Salmo salar pgm1 phosphoglucomutase (alpha-D-glucose-1,6-bisphosphate-dependent)

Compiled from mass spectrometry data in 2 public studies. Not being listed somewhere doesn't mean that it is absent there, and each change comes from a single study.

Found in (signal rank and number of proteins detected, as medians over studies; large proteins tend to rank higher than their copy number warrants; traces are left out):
  foodcrust — no. 60 of 190 (1 study)
  optic tectum — no. 2600 of 9400 (1 study)
  medulla oblongata — no. 2800 of 9100 (1 study)
  telencephalon — no. 3400 of 9700 (1 study)
  cerebellum — no. 4400 of 9300 (1 study)
  pituitary gland — no. 5100 of 9400 (1 study)